# Tcam1, Tcam1 protein, Rattus norvegicus

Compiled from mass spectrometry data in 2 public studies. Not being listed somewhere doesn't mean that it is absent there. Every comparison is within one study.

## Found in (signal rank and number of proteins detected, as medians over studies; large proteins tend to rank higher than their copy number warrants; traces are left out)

* spermatocytes [#1400 of 4300 (1 study)]
* testis [#1700 of 5600 (1 study)]
* spermatids [#1600 of 4200 (1 study)]

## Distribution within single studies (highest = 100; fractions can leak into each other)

* testis 100

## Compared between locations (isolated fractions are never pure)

* testis vs kidney [Rattus norvegicus]: quantified only in testis (n=4)